Title: Polar metabolites in raw black turtle bean (Phaseolus vulgaris) by negative-mode HILIC LC-MS

Dry black turtle beans were bought at grocery stores, freeze-dried and ground. Polar metabolites were profiled by HILIC mass spectrometry in negative ion mode. The beans were raw, not cooked.

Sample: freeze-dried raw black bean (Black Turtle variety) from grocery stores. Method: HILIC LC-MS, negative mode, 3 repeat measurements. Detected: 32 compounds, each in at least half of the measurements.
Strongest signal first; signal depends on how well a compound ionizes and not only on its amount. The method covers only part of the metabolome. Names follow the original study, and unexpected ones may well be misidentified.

1. Malic acid
2. Sucrose
3. Malonic acid
4. Isocitric acid
5. Gluconic acid
6. Galactonic acid
7. Arabonic acid or Xylonic acid
8. Ribonic acid
9. Gulonic acid (tentative)
10. Glucaric acid
11. 3-Hydroxy-3-methylglutaric acid
12. Allantoin
13. Mannonic acid (tentative)
14. Lyxonic acid
15. Isocitric lactone
16. Galactitol
17. Allantoic acid
18. Arabitol or Xylitol
19. Methylsuccinic acid
20. Linoleoyl ethanolamide
21. 2,4-Dihydroxybutyric acid
22. Erythritol
23. Uracil
24. 2-Hydroxyadipic acid
25. Salicylic acid
26. Ribitol
27. Galactinol
28. 4-Hydroxybutyric acid
29. 2-Hydroxybehenic acid
30. Arabinose
31. Glutaric acid
32. 3-Methylglutaric acid or 2-Methylglutaric acid

Allantoin and allantoic acid are present. These ureides come from purine breakdown and are the main form in which nitrogen is moved around in tropical legumes such as common bean. Sucrose and a series of sugar acids, including gluconic and galactonic acid, follow malic acid.